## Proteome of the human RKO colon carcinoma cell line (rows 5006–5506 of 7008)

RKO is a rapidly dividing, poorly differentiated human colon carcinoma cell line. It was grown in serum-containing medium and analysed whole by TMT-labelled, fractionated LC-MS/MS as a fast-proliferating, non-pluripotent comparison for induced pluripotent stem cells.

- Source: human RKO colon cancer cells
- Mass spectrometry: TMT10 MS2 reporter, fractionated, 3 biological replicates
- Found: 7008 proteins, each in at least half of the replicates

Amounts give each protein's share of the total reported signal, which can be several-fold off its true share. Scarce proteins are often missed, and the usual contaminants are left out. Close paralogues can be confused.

| gene | amount (ppm) |
| --- | --- |
| DERPC | 33 |
| CRABP2 | 33 |
| C8orf82 | 33 |
| ARG2 | 33 |
| CEP72 | 33 |
| ZKSCAN8 | 33 |
| PALM3 | 33 |
| ATXN3 | 33 |
| BLOC1S6 | 33 |
| FLCN | 33 |
| GLRX5 | 33 |
| TSPAN6 | 33 |
| MMAB | 33 |
| NDUFB7 | 33 |
| MSL2 | 32 |
| MRPL40 | 32 |
| AP3M1 | 32 |
| RNASEH1 | 32 |
| DCAF5 | 32 |
| PCLAF | 32 |
| MED29 | 32 |
| FKBPL | 32 |
| RHBDD2 | 32 |
| SACS | 32 |
| BPHL | 32 |
| SFXN3 | 32 |
| FASTKD3 | 32 |
| LXN | 32 |
| LMF2 | 32 |
| INPP5B | 32 |
| STAMBPL1 | 32 |
| CASZ1 | 32 |
| SCO2 | 32 |
| SECISBP2 | 32 |
| INA | 32 |
| MAN2A1 | 32 |
| GPC4 | 32 |
| PRPSAP1 | 32 |
| N4BP2L2 | 32 |
| MTMR9 | 32 |
| CEP57 | 32 |
| ITPA | 32 |
| VTI1A | 32 |
| KAT14 | 32 |
| LRRC8E | 32 |
| MTFP1 | 32 |
| ERO1B | 32 |
| CIB1 | 32 |
| ZNF185 | 32 |
| ISYNA1 | 32 |
| PLA2G15 | 32 |
| NFIA | 32 |
| RRAS | 32 |
| TUBA1B | 31 |
| PASK | 31 |
| DCP1B | 31 |
| ERMP1 | 31 |
| ADAT1 | 31 |
| CEP78 | 31 |
| PON2 | 31 |
| NUS1 | 31 |
| SIRPA | 31 |
| WDSUB1 | 31 |
| RFX1 | 31 |
| KCNAB2 | 31 |
| PDXP | 31 |
| RBM42 | 31 |
| PCDH1 | 31 |
| EPB41L5 | 31 |
| PROCR | 31 |
| CLDND1 | 31 |
| TUBA1C | 31 |
| MMS22L | 31 |
| MED13 | 31 |
| MYC | 31 |
| UEVLD | 31 |
| ZBED5 | 31 |
| SLC30A7 | 31 |
| MGRN1 | 31 |
| RBM24/RBM38 | 31 |
| ATXN1L | 31 |
| IRAK1 | 31 |
| TECPR1 | 31 |
| P3H4 | 31 |
| MCRS1 | 31 |
| FZR1 | 31 |
| TRIM27 | 31 |
| SLC25A4 | 31 |
| PTPN14 | 31 |
| CAPN5 | 31 |
| CADM1 | 31 |
| SAT2 | 31 |
| NTAN1 | 31 |
| ZBED1 | 31 |
| TMEM70 | 31 |
| ARL13B | 31 |
| PRUNE1 | 31 |
| LENG9 | 31 |
| MRPL4 | 31 |
| PCCA | 31 |
| INTS11 | 31 |
| RNF220 | 31 |
| GRB10 | 31 |
| LZTS2 | 31 |
| ZC4H2 | 31 |
| CAB39L | 31 |
| ARHGAP29 | 31 |
| AUH | 31 |
| SDCBP | 31 |
| SIRT3 | 31 |
| VMP1 | 30 |
| PBXIP1 | 30 |
| PYURF | 30 |
| RUNX1 | 30 |
| RAB29 | 30 |
| RASAL2 | 30 |
| ASB3 | 30 |
| HDHD3 | 30 |
| PDZD8 | 30 |
| COQ8A | 30 |
| DSTYK | 30 |
| SLC30A1 | 30 |
| NAA30 | 30 |
| TMEM161A | 30 |
| KDSR | 30 |
| CNOT7 | 30 |
| PMS1 | 30 |
| GTPBP3 | 30 |
| ZNHIT2 | 30 |
| MYO7A | 30 |
| KIAA0319L | 30 |
| PLCD3 | 30 |
| AHCYL2 | 30 |
| MSANTD7 | 30 |
| ENGASE | 30 |
| DBNDD1 | 30 |
| POLK | 30 |
| DOCK4 | 30 |
| LPCAT3 | 30 |
| URM1 | 30 |
| NGRN | 30 |
| SPPL2A | 30 |
| BOLA2 | 30 |
| AFF1 | 30 |
| DOCK1 | 30 |
| H2AC21 | 30 |
| NDUFB8 | 30 |
| IGSF3 | 30 |
| PUS3 | 30 |
| CTH | 30 |
| NAV2 | 30 |
| BDH2 | 30 |
| CCDC85C | 30 |
| CEBPG | 30 |
| TRIM65 | 30 |
| ZNF618 | 30 |
| C1orf174 | 30 |
| FAM114A1 | 30 |
| DNAJC25 | 30 |
| LRCH4 | 30 |
| KLHL26 | 30 |
| TFDP2 | 30 |
| FER | 30 |
| COX20 | 30 |
| CHURC1 | 30 |
| PDK2 | 30 |
| ZNF277 | 30 |
| CTTNBP2 | 30 |
| TIMM17B | 30 |
| ZNF639 | 30 |
| UNC119 | 30 |
| TMTC3 | 30 |
| COPS8 | 30 |
| DHX34 | 30 |
| NCKIPSD | 30 |
| ESCO2 | 30 |
| IPO13 | 30 |
| MRPS34 | 29 |
| TRAF3IP2 | 29 |
| KEAP1 | 29 |
| SLC20A2 | 29 |
| NDUFS7 | 29 |
| TLE3 | 29 |
| RASSF7 | 29 |
| RILPL1 | 29 |
| RC3H1 | 29 |
| SLC1A4 | 29 |
| KLHL8 | 29 |
| MBOAT2 | 29 |
| CDK4 | 29 |
| C5orf22 | 29 |
| NARF | 29 |
| INO80E | 29 |
| ITM2C | 29 |
| RABL3 | 29 |
| RTEL1 | 29 |
| CHPF2 | 29 |
| TRAF6 | 29 |
| MRPL51 | 29 |
| MTMR12 | 29 |
| PDZD11 | 29 |
| CBR3 | 29 |
| TMEM41B | 29 |
| BRAF | 29 |
| MAP1LC3C | 29 |
| MPP2 | 29 |
| ARPC1A | 29 |
| ZDHHC6 | 29 |
| GALNS | 29 |
| CDC6 | 29 |
| VPS72 | 29 |
| EAPP | 29 |
| COX5A | 29 |
| RDH13 | 29 |
| TEX2 | 29 |
| SHARPIN | 29 |
| NCR3LG1 | 29 |
| POFUT1 | 29 |
| SLC5A6 | 29 |
| AKAP10 | 29 |
| FAM32A | 29 |
| ATP5MC3/ATP5MC1/ATP5MC2 | 29 |
| SLC44A1 | 28 |
| MAPK12 | 28 |
| TAB2 | 28 |
| VWF | 28 |
| SLC30A9 | 28 |
| PRR5 | 28 |
| HELB | 28 |
| MEX3A | 28 |
| FADS3 | 28 |
| RABAC1 | 28 |
| HEMK2 | 28 |
| WDR41 | 28 |
| ELOVL1 | 28 |
| PDZRN3 | 28 |
| LAMTOR2 | 28 |
| IQGAP2 | 28 |
| BRSK2 | 28 |
| RPAP2 | 28 |
| RAMAC/RAMACL | 28 |
| AGPAT1 | 28 |
| ALS2 | 28 |
| MTBP | 28 |
| ZBTB2 | 28 |
| ASAP2 | 28 |
| RASSF3 | 28 |
| GGPS1 | 28 |
| IFI30 | 28 |
| WDR7 | 28 |
| MYL3/MYL1 | 28 |
| TST | 28 |
| COMMD1 | 28 |
| FBLL1 | 28 |
| PCBD2 | 28 |
| STK17B | 28 |
| PPOX | 28 |
| WRAP53 | 28 |
| ERICH1 | 28 |
| EMC6 | 27 |
| UBE2D1 | 27 |
| RPAIN | 27 |
| TMEM131 | 27 |
| RGS19/RGS17/RGS20 | 27 |
| PTPN12 | 27 |
| ARID3A | 27 |
| RNASEH2C | 27 |
| NDUFS6 | 27 |
| NME3 | 27 |
| BNIP2 | 27 |
| KIAA0930 | 27 |
| TRAPPC11 | 27 |
| SFT2D2 | 27 |
| CEP76 | 27 |
| AZI2 | 27 |
| SUV39H2 | 27 |
| RMND1 | 27 |
| SIPA1 | 27 |
| AAR2 | 27 |
| CNTNAP1 | 27 |
| BLTP3B | 27 |
| TARBP1 | 27 |
| MED18 | 27 |
| FXN | 27 |
| AGGF1 | 27 |
| INPP5K | 27 |
| FAR2 | 27 |
| IGF1R | 27 |
| FBXO7 | 27 |
| C2CD2L | 27 |
| DNASE2 | 27 |
| PRXL2B | 27 |
| GEMIN2 | 27 |
| AMOTL2 | 27 |
| TDRKH | 27 |
| TBC1D20 | 27 |
| MICALL2 | 27 |
| CCNE1 | 27 |
| RMC1 | 27 |
| B4GAT1 | 27 |
| CANT1 | 27 |
| CCDC117 | 27 |
| CYLD | 27 |
| DUSP3 | 27 |
| NOL3 | 27 |
| GID4 | 27 |
| RPS6KA5 | 27 |
| COA1 | 27 |
| ENOPH1 | 27 |
| TEPSIN | 27 |
| ST3GAL1 | 27 |
| AVL9 | 27 |
| ITPRIP | 27 |
| ZBTB1 | 27 |
| PSMG4 | 27 |
| SSX2IP | 27 |
| MAP2 | 26 |
| PDPK1/PDPK2P | 26 |
| CYB5A | 26 |
| FBXL18 | 26 |
| ADPRS | 26 |
| TMED4 | 26 |
| FAM120B | 26 |
| OGFOD3 | 26 |
| C2orf69 | 26 |
| DYM | 26 |
| TFCP2 | 26 |
| POP7 | 26 |
| COQ7 | 26 |
| NHEJ1 | 26 |
| TBC1D10A | 26 |
| SASS6 | 26 |
| LETMD1 | 26 |
| MAP4K3 | 26 |
| ZCCHC9 | 26 |
| KHK | 26 |
| MTMR3 | 26 |
| DCXR | 26 |
| NDOR1 | 26 |
| SNX15 | 26 |
| SCLY | 26 |
| SLX9 | 26 |
| MTIF3 | 26 |
| YPEL5 | 26 |
| SREBF1 | 26 |
| TAF12 | 26 |
| SAC3D1 | 26 |
| DNAAF2 | 26 |
| STEAP3 | 26 |
| GINS2 | 26 |
| SMIM26 | 26 |
| TRAPPC2L | 26 |
| NAGA | 26 |
| POLR2D | 26 |
| RRP36 | 26 |
| SLC9A7 | 26 |
| SMAD3 | 26 |
| STIL | 26 |
| LIMK2 | 26 |
| CERK | 26 |
| TOP3B | 26 |
| NUP43 | 26 |
| CHD6 | 26 |
| NAT1 | 26 |
| ERCC4 | 26 |
| AMOT | 26 |
| TMEM9 | 26 |
| NBDY | 26 |
| TTC12 | 26 |
| SIRT6 | 26 |
| CLIP2 | 26 |
| PHF1 | 26 |
| DDA1 | 26 |
| PEF1 | 26 |
| DESI2 | 26 |
| POGK | 26 |
| BRD9 | 26 |
| PCGF2 | 26 |
| COL4A2 | 26 |
| MDM4 | 26 |
| POLR3H | 26 |
| FAM234A | 26 |
| MTRF1L | 26 |
| UQCR10 | 26 |
| DAGLB | 26 |
| CYP20A1 | 26 |
| ZNRD2 | 26 |
| SURF2 | 26 |
| INO80B | 26 |
| COL1A1 | 26 |
| PRMT9 | 26 |
| PHETA2 | 26 |
| ACTR8 | 26 |
| LIX1L | 25 |
| MRPL54 | 25 |
| TRADD | 25 |
| LYRM7 | 25 |
| HSBP1 | 25 |
| ENDOD1 | 25 |
| TRIM3 | 25 |
| FASTKD1 | 25 |
| UQCC1 | 25 |
| PIP4P2 | 25 |
| PLEKHA6 | 25 |
| DSC2 | 25 |
| SAR1B | 25 |
| TMEM237 | 25 |
| DLG3 | 25 |
| BRD1 | 25 |
| CYTH2 | 25 |
| BAK1 | 25 |
| MSANTD3 | 25 |
| PPP1R13B | 25 |
| GNA12 | 25 |
| ZNHIT1 | 25 |
| IL13RA1 | 25 |
| UBE2D3 | 25 |
| COL7A1 | 25 |
| PHLDA3 | 25 |
| SC5D | 25 |
| AP5Z1 | 25 |
| ARNT | 25 |
| TUFT1 | 25 |
| NACC2 | 25 |
| FAM3A | 25 |
| ANKIB1 | 25 |
| BLOC1S1 | 25 |
| CAMKK1 | 25 |
| GARRE1 | 25 |
| ICE1 | 25 |
| CLSTN3 | 25 |
| MAN1A2 | 25 |
| PLD1 | 25 |
| SGF29 | 25 |
| PIEZO1 | 25 |
| NUDT4 | 25 |
| GATM | 25 |
| SFXN2 | 25 |
| ACTR1B | 25 |
| HAX1 | 25 |
| TSC22D4 | 25 |
| COA4 | 25 |
| C18orf32 | 25 |
| QSOX1 | 25 |
| RNF34 | 25 |
| RBM41 | 25 |
| ARSB | 25 |
| PCCB | 25 |
| KANSL2 | 25 |
| ZMIZ1 | 25 |
| TOR1A | 25 |
| CERS2 | 25 |
| TSC22D2 | 25 |
| RELB | 25 |
| DEPDC5 | 24 |
| PDIA5 | 24 |
| IFFO2 | 24 |
| ZDHHC13 | 24 |
| DPP7 | 24 |
| PARP9 | 24 |
| MCRIP2 | 24 |
| SELENOF | 24 |
| KLF16 | 24 |
| RESF1 | 24 |
| DYRK1A | 24 |
| LAMTOR5 | 24 |
| RHOF | 24 |
| ZYG11B | 24 |
| NMNAT1 | 24 |
| ACSF2 | 24 |
| LCOR | 24 |
| BICD1 | 24 |
| FAM83F | 24 |
| COMMD2 | 24 |
| SMYD4 | 24 |
| MAZ | 24 |
| ODC1 | 24 |
| TMEM33 | 24 |
| TAF9B | 24 |
| NXT1/NXT2 | 24 |
| NR2C2 | 24 |
| RFT1 | 24 |
| RAP1A | 24 |
| RNF126 | 24 |
| TFPT | 24 |
| PI4K2B | 24 |
| SLC11A2 | 24 |
| AGPAT3 | 24 |
| UBXN2A | 24 |
| RCOR3 | 24 |
| FLYWCH2 | 24 |
| INSR | 24 |
| RNF185 | 24 |
| PPM1H | 24 |
| IFI35 | 24 |
| TRMT61A | 24 |
| UBE2H | 24 |
| ITPKA | 24 |
| SPICE1 | 24 |
| ZNF507 | 24 |
| ANXA10 | 24 |